Title: TPS1 (Alpha,alpha-trehalose-phosphate synthase [UDP-forming] 1) in Arabidopsis thaliana

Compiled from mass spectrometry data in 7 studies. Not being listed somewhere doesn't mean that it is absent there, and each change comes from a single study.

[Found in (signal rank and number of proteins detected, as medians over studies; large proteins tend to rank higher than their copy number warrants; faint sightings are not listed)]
  root	rank 2900 of 7600 (3 studies, 1700 to 4700)
  seed	rank 4100 of 7800 (1 study)
  seedling	rank 3900 of 6000 (2 studies, 3500 to 4300)

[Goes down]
  nitrogen starvation vs control with nitrogen, in atg5 knockout — Arabidopsis thaliana plants — 2.3x (n=4)
  nitrogen starvation vs control with nitrogen, in atg7 knockout — Arabidopsis thaliana plants — 1.9x (n=4)